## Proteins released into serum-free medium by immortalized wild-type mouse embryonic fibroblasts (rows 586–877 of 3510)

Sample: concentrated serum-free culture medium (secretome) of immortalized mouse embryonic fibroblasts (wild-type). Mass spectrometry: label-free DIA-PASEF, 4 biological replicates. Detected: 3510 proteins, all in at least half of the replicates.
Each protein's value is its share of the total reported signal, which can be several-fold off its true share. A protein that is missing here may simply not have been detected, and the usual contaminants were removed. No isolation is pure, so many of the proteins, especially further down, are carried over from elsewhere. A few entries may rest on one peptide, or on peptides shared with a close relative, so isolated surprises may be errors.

586. LSM8 U6 snRNA-associated Sm-like protein LSm8 [Q3ZCE0]; 220 ppm
587. Ugp2 UTP--glucose-1-phosphate uridylyltransferase [Q91ZJ5]; 220 ppm
588. Aplp2 Amyloid beta precursor like protein 2 [Q06335]; 220 ppm
589. Dpp3 Dipeptidyl peptidase 3 [Q99KK7]; 220 ppm
590. Colec12 Collectin-12 [Q8K4Q8]; 220 ppm
591. Mtdh Protein LYRIC [Q80WJ7]; 220 ppm
592. Eif3e Eukaryotic translation initiation factor 3 subunit E [P60229]; 220 ppm
593. Gdi1 Rab GDP dissociation inhibitor alpha [P50396]; 220 ppm
594. Fbn1 Fibrillin-1 [Q61554]; 220 ppm
595. Galns N-acetylgalactosamine-6-sulfatase [Q571E4]; 220 ppm
596. Glud1 Glutamate dehydrogenase 1, mitochondrial [P26443]; 220 ppm
597. Gm2a Ganglioside GM2 activator [Q60648]; 220 ppm
598. Prss23 Serine protease 23 [Q9D6X6]; 220 ppm
599. Actr1b Beta-centractin [Q8R5C5]; 220 ppm
600. Eprs1 Bifunctional glutamate/proline--tRNA ligase [Q8CGC7]; 220 ppm
601. Eif4b Eukaryotic translation initiation factor 4B [Q8BGD9]; 220 ppm
602. Nherf1 Na(+)/H(+) exchange regulatory cofactor NHE-RF1 [P70441]; 220 ppm
603. Rnaset2a/Rnaset2b Ribonuclease T2-A [C0HKG5]; 220 ppm
604. Mmp14 Matrix metalloproteinase-14 [P53690]; 220 ppm
605. Rab11b Ras-related protein Rab-11B [P46638]; 210 ppm
606. Procr Endothelial protein C receptor [Q64695]; 210 ppm
607. Blvra Biliverdin reductase A [Q9CY64]; 210 ppm
608. G3bp1 Ras GTPase-activating protein-binding protein 1 [P97855]; 210 ppm
609. Golm1 Golgi membrane protein 1 [Q91XA2]; 210 ppm
610. Hnrnpf Heterogeneous nuclear ribonucleoprotein F [Q9Z2X1]; 210 ppm
611. Manba Beta-mannosidase [Q8K2I4]; 210 ppm
612. Eif3c Eukaryotic translation initiation factor 3 subunit C [Q8R1B4]; 210 ppm
613. Ufm1 Ubiquitin-fold modifier 1 [P61961]; 210 ppm
614. Idh1 Isocitrate dehydrogenase [NADP] cytoplasmic [O88844]; 210 ppm
615. Rars1 Arginine--tRNA ligase, cytoplasmic [Q9D0I9]; 210 ppm
616. Ranbp1 Ran-specific GTPase-activating protein [P34022]; 210 ppm
617. STK38 Serine/threonine-protein kinase 38 [A2VDV2]; 210 ppm
618. Serpinb2 Plasminogen activator inhibitor 2, macrophage [P12388]; 210 ppm
619. Capza1 F-actin-capping protein subunit alpha-1 [P47753]; 210 ppm
620. Snd1 Staphylococcal nuclease domain-containing protein 1 [Q78PY7]; 210 ppm
621. Mmp19 Matrix metalloproteinase-19 [Q9JHI0]; 210 ppm
622. Rpl23 Large ribosomal subunit protein uL14 [P62830]; 210 ppm
623. Jpt1 Jupiter microtubule associated homolog 1 [P97825]; 210 ppm
624. Pfdn2 Prefoldin subunit 2 [O70591]; 210 ppm
625. Magoh Protein mago nashi homolog [P61327]; 210 ppm
626. Gba1 Lysosomal acid glucosylceramidase [P17439]; 210 ppm
627. Smurf1 E3 ubiquitin-protein ligase SMURF1 [Q9CUN6]; 210 ppm
628. Rps24 Small ribosomal subunit protein eS24 [P62849]; 210 ppm
629. Ola1 Obg-like ATPase 1 [Q9CZ30]; 210 ppm
630. Rps17 Small ribosomal subunit protein eS17 [P63276]; 210 ppm
631. Samhd1 Deoxynucleoside triphosphate triphosphohydrolase SAMHD1 [Q60710]; 210 ppm
632. Tgfb1 Transforming growth factor beta-1 proprotein [P04202]; 210 ppm
633. Ptms Parathymosin [Q9D0J8]; 210 ppm
634. Pgp Glycerol-3-phosphate phosphatase [Q8CHP8]; 210 ppm
635. Acly ATP-citrate synthase [Q91V92]; 210 ppm
636. Pdcd6ip Programmed cell death 6-interacting protein [Q9WU78]; 210 ppm
637. Ipo5 Importin-5 [Q8BKC5]; 210 ppm
638. Atp6ap2 Renin receptor [Q9CYN9]; 200 ppm
639. Ifi30 Gamma-interferon-inducible lysosomal thiol reductase [Q9ESY9]; 200 ppm
640. Api5 Apoptosis inhibitor 5 [O35841]; 200 ppm
641. Vps29 Vacuolar protein sorting-associated protein 29 [Q9QZ88]; 200 ppm
642. Map4 Microtubule-associated protein 4 [P27546]; 200 ppm
643. Cct7 T-complex protein 1 subunit eta [P80313]; 200 ppm
644. Naxe NAD(P)H-hydrate epimerase [Q8K4Z3]; 200 ppm
645. Eif3h Eukaryotic translation initiation factor 3 subunit H [Q91WK2]; 200 ppm
646. Ap2m1 AP-2 complex subunit mu [P84091]; 200 ppm
647. Mad2l1 Mitotic spindle assembly checkpoint protein MAD2A [Q9Z1B5]; 200 ppm
648. Clic4 Chloride intracellular channel protein 4 [Q9QYB1]; 200 ppm
649. Septin7 Septin-7 [O55131]; 200 ppm
650. Fkbp4 Peptidyl-prolyl cis-trans isomerase FKBP4 [P30416]; 200 ppm
651. Uba1 Ubiquitin-like modifier-activating enzyme 1 [Q02053]; 200 ppm
652. Psph Phosphoserine phosphatase [Q99LS3]; 200 ppm
653. Col6a2 Collagen alpha-2(VI) chain [Q02788]; 200 ppm
654. MAP1LC3B Microtubule-associated protein 1 light chain 3 beta [O41515]; 200 ppm
655. Itgb1 Integrin beta-1 [P09055]; 200 ppm
656. Hspd1 60 kDa heat shock protein, mitochondrial [P63038]; 200 ppm
657. Pbdc1 Protein PBDC1 [Q9D0B6]; 200 ppm
658. Gstm1 Glutathione S-transferase Mu 1 [P10649]; 190 ppm
659. Snrnp70 U1 small nuclear ribonucleoprotein 70 kDa [Q62376]; 190 ppm
660. EDF1 Endothelial differentiation-related factor 1 [Q3T0V7]; 190 ppm
661. Parp8 Protein mono-ADP-ribosyltransferase PARP8 [Q3UD82]; 190 ppm
662. Dsp Desmoplakin [E9Q557]; 190 ppm
663. Tbca Tubulin-specific chaperone A [P48428]; 190 ppm
664. Man1a1 Mannosyl-oligosaccharide 1,2-alpha-mannosidase IA [P45700]; 190 ppm
665. Asns Asparagine synthetase [glutamine-hydrolyzing] [Q61024]; 190 ppm
666. Ddx17 Probable ATP-dependent RNA helicase DDX17 [Q501J6]; 190 ppm
667. Gnpda1 Glucosamine-6-phosphate deaminase 1 [O88958]; 190 ppm
668. Xpo1 Exportin-1 [Q6P5F9]; 190 ppm
669. Fdps Farnesyl pyrophosphate synthase [Q920E5]; 190 ppm
670. Nptn Neuroplastin [P97300]; 190 ppm
671. Shisa5 Protein shisa-5 [Q9D7I0]; 190 ppm
672. Dcn Decorin [P28654]; 190 ppm
673. Rnase4 Ribonuclease 4 [Q9JJH1]; 190 ppm
674. Txndc5 Thioredoxin domain-containing protein 5 [Q91W90]; 190 ppm
675. Ahsa1 Activator of 90 kDa heat shock protein ATPase homolog 1 [Q8BK64]; 190 ppm
676. P3h4 Endoplasmic reticulum protein SC65 [Q8K2B0]; 190 ppm
677. Scpep1 Retinoid-inducible serine carboxypeptidase [Q920A5]; 190 ppm
678. Psmd3 26S proteasome non-ATPase regulatory subunit 3 [P14685]; 190 ppm
679. SH3BGRL3 SH3 domain-binding glutamic acid-rich-like protein 3 [Q3ZCL8]; 190 ppm
680. Ruvbl1 RuvB-like 1 [P60122]; 190 ppm
681. Ldhb L-lactate dehydrogenase B chain [P16125]; 190 ppm
682. Oat Ornithine aminotransferase, mitochondrial [P29758]; 190 ppm
683. Apex1 DNA repair nuclease/redox regulator APEX1 [P28352]; 190 ppm
684. Msrb3 Methionine-R-sulfoxide reductase B3, mitochondrial [Q8BU85]; 190 ppm
685. Txndc12 Thioredoxin domain-containing protein 12 [Q9CQU0]; 190 ppm
686. Aif1l Allograft inflammatory factor 1-like [Q9EQX4]; 190 ppm
687. Hk1 Hexokinase-1 [P17710]; 190 ppm
688. Xpnpep1 Xaa-Pro aminopeptidase 1 [Q6P1B1]; 180 ppm
689. Nono Non-POU domain-containing octamer-binding protein [Q99K48]; 180 ppm
690. Plaa Phospholipase A-2-activating protein [P27612]; 180 ppm
691. Snrpb/Snrpn Small nuclear ribonucleoprotein-associated protein B [P27048]; 180 ppm
692. Agrn Agrin [A2ASQ1]; 180 ppm
693. Ostf1 Osteoclast-stimulating factor 1 [Q62422]; 180 ppm
694. Tp53bp1 TP53-binding protein 1 [P70399]; 180 ppm
695. Actr1a Alpha-centractin [P61164]; 180 ppm
696. Snrpd2 Small nuclear ribonucleoprotein Sm D2 [P62317]; 180 ppm
697. Cct2 T-complex protein 1 subunit beta [P80314]; 180 ppm
698. Sema4b Semaphorin-4B [Q62179]; 180 ppm
699. Ccn4 CCN family member 4 [O54775]; 180 ppm
700. Prdx4 Peroxiredoxin-4 [O08807]; 180 ppm
701. Twf1 Twinfilin-1 [Q91YR1]; 180 ppm
702. Mesd LRP chaperone MESD [Q9ERE7]; 180 ppm
703. Rbsn Rabenosyn-5 [Q80Y56]; 180 ppm
704. Septin2 Septin-2 [P42208]; 180 ppm
705. RBM8A RNA-binding protein 8A [Q3ZCE8]; 180 ppm
706. Acta1 Actin, alpha skeletal muscle [P68134]; 180 ppm
707. Usp5 Ubiquitin carboxyl-terminal hydrolase 5 [P56399]; 180 ppm
708. Nedd4 E3 ubiquitin-protein ligase NEDD4 [P46935]; 180 ppm
709. Mapre1 Microtubule-associated protein RP/EB family member 1 [Q61166]; 170 ppm
710. Mxra8 Matrix remodeling-associated protein 8 [Q9DBV4]; 170 ppm
711. B4gat1 Beta-1,4-glucuronyltransferase 1 [Q8BWP8]; 170 ppm
712. Cd248 Endosialin [Q91V98]; 170 ppm
713. Ppp2r1a Serine/threonine-protein phosphatase 2A 65 kDa regulatory subunit A alpha isoform [Q76MZ3]; 170 ppm
714. Atic Bifunctional purine biosynthesis protein ATIC [Q9CWJ9]; 170 ppm
715. Fkbp3 Peptidyl-prolyl cis-trans isomerase FKBP3 [Q62446]; 170 ppm
716. Psmd12 26S proteasome non-ATPase regulatory subunit 12 [Q9D8W5]; 170 ppm
717. Prcp Lysosomal Pro-X carboxypeptidase [Q7TMR0]; 170 ppm
718. Cope Coatomer subunit epsilon [O89079]; 170 ppm
719. Lap3 Cytosol aminopeptidase [Q9CPY7]; 170 ppm
720. Trir Telomerase RNA component interacting RNase [Q9D735]; 170 ppm
721. Gps1 COP9 signalosome complex subunit 1 [Q99LD4]; 170 ppm
722. Eif3g Eukaryotic translation initiation factor 3 subunit G [Q9Z1D1]; 170 ppm
723. Slk STE20-like serine/threonine-protein kinase [O54988]; 170 ppm
724. Glrx3 Glutaredoxin-3 [Q9CQM9]; 170 ppm
725. Fst Follistatin [P47931]; 170 ppm
726. Ap2s1 AP-2 complex subunit sigma [P62743]; 170 ppm
727. Cd9 CD9 antigen [P40240]; 170 ppm
728. Ltbp3 Latent-transforming growth factor beta-binding protein 3 [Q61810]; 170 ppm
729. Nsfl1c NSFL1 cofactor p47 [Q9CZ44]; 170 ppm
730. Mtpn Myotrophin [P62774]; 170 ppm
731. Vasn Vasorin [Q9CZT5]; 170 ppm
732. Vcan Versican core protein [Q62059]; 170 ppm
733. Mmp11 Stromelysin-3 [Q02853]; 170 ppm
734. Tgfbi Transforming growth factor-beta-induced protein ig-h3 [P82198]; 170 ppm
735. Ppm1g Protein phosphatase 1G [Q61074]; 170 ppm
736. Cckbr Gastrin/cholecystokinin type B receptor [P56481]; 170 ppm
737. Npnt Nephronectin [Q91V88]; 160 ppm
738. Tln1 Talin-1 [P26039]; 160 ppm
739. Neu1 Sialidase-1 [O35657]; 160 ppm
740. Pgm2 Phosphopentomutase [Q7TSV4]; 160 ppm
741. Gas6 Growth arrest-specific protein 6 [Q61592]; 160 ppm
742. Hyou1 Hypoxia up-regulated protein 1 [Q9JKR6]; 160 ppm
743. Exosc8 Exosome complex component RRP43 [Q9D753]; 160 ppm
744. Tra2b Transformer-2 protein homolog beta [P62996]; 160 ppm
745. Ube2l3 Ubiquitin-conjugating enzyme E2 L3 [P68037]; 160 ppm
746. Mcm3 DNA replication licensing factor MCM3 [P25206]; 160 ppm
747. CYRIB CYFIP-related Rac1 interactor B [Q2KJI3]; 160 ppm
748. Capns1 Calpain small subunit 1 [O88456]; 160 ppm
749. Runx2 Runt-related transcription factor 2 [Q08775]; 160 ppm
750. Lyz1 Lysozyme C-1 [P17897]; 160 ppm
751. DYNLL1 Dynein light chain 1, cytoplasmic [P61285]; 160 ppm
752. Cct5 T-complex protein 1 subunit epsilon [P80316]; 160 ppm
753. Gask1b Golgi-associated kinase 1B [Q3UPI1]; 160 ppm
754. Caprin1 Caprin-1 [Q60865]; 160 ppm
755. Yars1 Tyrosine--tRNA ligase, cytoplasmic [Q91WQ3]; 160 ppm
756. Eif3l Eukaryotic translation initiation factor 3 subunit L [Q8QZY1]; 160 ppm
757. Dctn2 Dynactin subunit 2 [Q99KJ8]; 160 ppm
758. B3GNT2 N-acetyllactosaminide beta-1,3-N-acetylglucosaminyltransferase 2 [Q9Z222]; 160 ppm
759. Ilf3 Interleukin enhancer-binding factor 3 [Q9Z1X4]; 160 ppm
760. Col16a1 Collagen alpha-1(XVI) chain [Q8BLX7]; 160 ppm
761. Nexn Nexilin [Q7TPW1]; 160 ppm
762. Cad Multifunctional protein CAD [B2RQC6]; 160 ppm
763. Copa Coatomer subunit alpha [Q8CIE6]; 160 ppm
764. Cdc37 Hsp90 co-chaperone Cdc37 [Q61081]; 160 ppm
765. Dnpep Aspartyl aminopeptidase [Q9Z2W0]; 160 ppm
766. Lima1 LIM domain and actin-binding protein 1 [Q9ERG0]; 160 ppm
767. Erp29 Endoplasmic reticulum resident protein 29 [P57759]; 160 ppm
768. Hdgfl3 Hepatoma-derived growth factor-related protein 3 [Q9JMG7]; 160 ppm
769. Il1rap Interleukin-1 receptor accessory protein [Q61730]; 160 ppm
770. Trim28 Transcription intermediary factor 1-beta [Q62318]; 160 ppm
771. Adsl Adenylosuccinate lyase [P54822]; 160 ppm
772. Kpna3 Importin subunit alpha-4 [O35344]; 160 ppm
773. Aldh16a1 Aldehyde dehydrogenase family 16 member A1 [Q571I9]; 160 ppm
774. Sfpq Splicing factor, proline- and glutamine-rich [Q8VIJ6]; 160 ppm
775. Psme2 Proteasome activator complex subunit 2 [P97372]; 160 ppm
776. Pitpnb Phosphatidylinositol transfer protein beta isoform [P53811]; 160 ppm
777. Eif3d Eukaryotic translation initiation factor 3 subunit D [O70194]; 160 ppm
778. Eif4g1 Eukaryotic translation initiation factor 4 gamma 1 [Q6NZJ6]; 160 ppm
779. Ldlr Low-density lipoprotein receptor [P35951]; 150 ppm
780. Hnrnph2 Heterogeneous nuclear ribonucleoprotein H2 [P70333]; 150 ppm
781. Ap2a2 AP-2 complex subunit alpha-2 [P17427]; 150 ppm
782. Ppp3ca Protein phosphatase 3 catalytic subunit alpha [P63328]; 150 ppm
783. Idi1 Isopentenyl-diphosphate Delta-isomerase 1 [P58044]; 150 ppm
784. Nrdc Nardilysin [Q8BHG1]; 150 ppm
785. Man2a1 Alpha-mannosidase 2 [P27046]; 150 ppm
786. Sarnp SAP domain-containing ribonucleoprotein [Q9D1J3]; 150 ppm
787. Lfng Beta-1,3-N-acetylglucosaminyltransferase lunatic fringe [O09010]; 150 ppm
788. Fhl2 Four and a half LIM domains protein 2 [O70433]; 150 ppm
789. Septin11 Septin-11 [Q8C1B7]; 150 ppm
790. RPL38 Large ribosomal subunit protein eL38 [Q32PB9]; 150 ppm
791. P84227 Histone H3.2; 150 ppm
792. Plk4 Serine/threonine-protein kinase PLK4 [Q64702]; 150 ppm
793. Glod4 Glyoxalase domain-containing protein 4 [Q9CPV4]; 150 ppm
794. Plbd2 Putative phospholipase B-like 2 [Q3TCN2]; 150 ppm
795. Sf3b2 Splicing factor 3B subunit 2 [Q3UJB0]; 150 ppm
796. Ppp1r12a Protein phosphatase 1 regulatory subunit 12A [Q9DBR7]; 150 ppm
797. Atp5f1b ATP synthase F(1) complex catalytic subunit beta, mitochondrial [P56480]; 150 ppm
798. Pam Peptidyl-glycine alpha-amidating monooxygenase [P97467]; 150 ppm
799. Tmem132a Transmembrane protein 132A [Q922P8]; 150 ppm
800. Snrpg Small nuclear ribonucleoprotein G [P62309]; 150 ppm
801. Fhl3 Four and a half LIM domains protein 3 [Q9R059]; 150 ppm
802. Sf3b1 Splicing factor 3B subunit 1 [Q99NB9]; 150 ppm
803. Ilf2 Interleukin enhancer-binding factor 2 [Q9CXY6]; 150 ppm
804. Supt16h FACT complex subunit SPT16 [Q920B9]; 150 ppm
805. ITM2C Integral membrane protein 2C [A2VDN0]; 150 ppm, detected in 3 of 4
806. Metrnl Meteorin-like protein [Q8VE43]; 150 ppm
807. GNB1 Guanine nucleotide-binding protein G(I)/G(S)/G(T) subunit beta-1 [P62871]; 150 ppm
808. Slc3a2 Amino acid transporter heavy chain SLC3A2 [P10852]; 150 ppm
809. Nampt Nicotinamide phosphoribosyltransferase [Q99KQ4]; 150 ppm
810. Iars1 Isoleucine--tRNA ligase, cytoplasmic [Q8BU30]; 150 ppm
811. Nmt1 Glycylpeptide N-tetradecanoyltransferase 1 [O70310]; 150 ppm
812. Atp6v1a V-type proton ATPase catalytic subunit A [P50516]; 150 ppm
813. Grb2 Growth factor receptor-bound protein 2 [Q60631]; 150 ppm
814. Cars1 Cysteine--tRNA ligase, cytoplasmic [Q9ER72]; 150 ppm
815. Psmc3 26S proteasome regulatory subunit 6A [O88685]; 150 ppm
816. Mgp Matrix Gla protein [P19788]; 150 ppm
817. Uggt1 UDP-glucose:glycoprotein glucosyltransferase 1 [Q6P5E4]; 150 ppm
818. Ide Insulin-degrading enzyme [Q9JHR7]; 150 ppm
819. Mcm2 DNA replication licensing factor MCM2 [P97310]; 150 ppm
820. Nap1l4 Nucleosome assembly protein 1-like 4 [Q78ZA7]; 150 ppm
821. Cnn3 Calponin-3 [Q9DAW9]; 150 ppm
822. Myof Myoferlin [Q69ZN7]; 150 ppm
823. Nedd4l E3 ubiquitin-protein ligase NEDD4-like [Q8CFI0]; 150 ppm
824. Sorbs1 Sorbin and SH3 domain-containing protein 1 [Q62417]; 150 ppm
825. Sephs1 Selenide, water dikinase 1 [Q8BH69]; 140 ppm
826. RBBP7 Histone-binding protein RBBP7 [Q3SWX8]; 140 ppm
827. U2af2 Splicing factor U2AF 65 kDa subunit [P26369]; 140 ppm
828. Gyg1 Glycogenin-1 [Q9R062]; 140 ppm
829. Cops4 COP9 signalosome complex subunit 4 [O88544]; 140 ppm
830. Tax1bp3 Tax1-binding protein 3 [Q9DBG9]; 140 ppm
831. Srsf9 Serine/arginine-rich splicing factor 9 [Q9D0B0]; 140 ppm
832. Hsph1 Heat shock protein 105 kDa [Q61699]; 140 ppm
833. Gaa Lysosomal alpha-glucosidase [P70699]; 140 ppm
834. Huwe1 E3 ubiquitin-protein ligase HUWE1 [Q7TMY8]; 140 ppm
835. Jpt2 Jupiter microtubule associated homolog 2 [Q6PGH2]; 140 ppm
836. Pfkfb2 6-phosphofructo-2-kinase/fructose-2,6-bisphosphatase 2 [P70265]; 140 ppm
837. Vat1 Synaptic vesicle membrane protein VAT-1 homolog [Q62465]; 140 ppm
838. Hnrnpu Heterogeneous nuclear ribonucleoprotein U [Q8VEK3]; 140 ppm
839. Rps29 Small ribosomal subunit protein uS14 [P62274]; 140 ppm
840. Mybbp1a Myb-binding protein 1A [Q7TPV4]; 140 ppm
841. Psmc6 26S proteasome regulatory subunit 10B [P62334]; 140 ppm
842. Csad Cysteine sulfinic acid decarboxylase [Q9DBE0]; 140 ppm
843. Impdh2 Inosine-5'-monophosphate dehydrogenase 2 [P24547]; 140 ppm
844. Nucb2 Nucleobindin-2 [P81117]; 140 ppm
845. Acat2 Acetyl-CoA acetyltransferase, cytosolic [Q8CAY6]; 140 ppm
846. Banf1 Barrier-to-autointegration factor [O54962]; 140 ppm
847. Prkar1a cAMP-dependent protein kinase type I-alpha regulatory subunit [Q9DBC7]; 140 ppm
848. Anp32e Acidic leucine-rich nuclear phosphoprotein 32 family member E [P97822]; 140 ppm
849. Pcmt1 Protein-L-isoaspartate(D-aspartate) O-methyltransferase [P23506]; 140 ppm
850. C4b Complement C4-B [P01029]; 140 ppm
851. Ctps1 CTP synthase 1 [P70698]; 140 ppm
852. Tfrc Transferrin receptor protein 1 [Q62351]; 140 ppm
853. Fkbp7 Peptidyl-prolyl cis-trans isomerase FKBP7 [O54998]; 140 ppm
854. Qdpr Dihydropteridine reductase [Q8BVI4]; 140 ppm
855. Ccl7 C-C motif chemokine 7 [Q03366]; 140 ppm
856. POLR2K DNA-directed RNA polymerases I, II, and III subunit RPABC4 [Q3ZBC0]; 140 ppm
857. Adam15 Disintegrin and metalloproteinase domain-containing protein 15 [O88839]; 140 ppm
858. Rtn4 Reticulon-4 [Q99P72]; 140 ppm
859. Aimp1 Aminoacyl tRNA synthase complex-interacting multifunctional protein 1 [P31230]; 140 ppm
860. Gnl1 Guanine nucleotide-binding protein-like 1 [P36916]; 140 ppm
861. H6pd GDH/6PGL endoplasmic bifunctional protein [Q8CFX1]; 140 ppm
862. Clip2 CAP-Gly domain-containing linker protein 2 [Q9Z0H8]; 140 ppm
863. Nasp Nuclear autoantigenic sperm protein [Q99MD9]; 140 ppm
864. Rexo2 Oligoribonuclease, mitochondrial [Q9D8S4]; 140 ppm
865. Cast Calpastatin [P51125]; 140 ppm
866. Efna5 Ephrin-A5 [O08543]; 140 ppm
867. Trim16 Tripartite motif-containing protein 16 [Q99PP9]; 140 ppm
868. Tcn2 Transcobalamin-2 [O88968]; 140 ppm
869. Rnf213 E3 ubiquitin-protein ligase RNF213 [E9Q555]; 140 ppm
870. Cndp2 Cytosolic non-specific dipeptidase [Q9D1A2]; 140 ppm
871. Rangap1 Ran GTPase-activating protein 1 [P46061]; 140 ppm
872. Scrn1 Secernin-1 [Q9CZC8]; 140 ppm
873. Tnfrsf1a Tumor necrosis factor receptor superfamily member 1A [P25118]; 140 ppm
874. Znf207 BUB3-interacting and GLEBS motif-containing protein ZNF207 [Q9JMD0]; 140 ppm
875. Cd63 CD63 antigen [P41731]; 140 ppm
876. Ifi204 Interferon-activable protein 204 [P0DOV2]; 140 ppm
877. Uba2 SUMO-activating enzyme subunit 2 [Q9Z1F9]; 130 ppm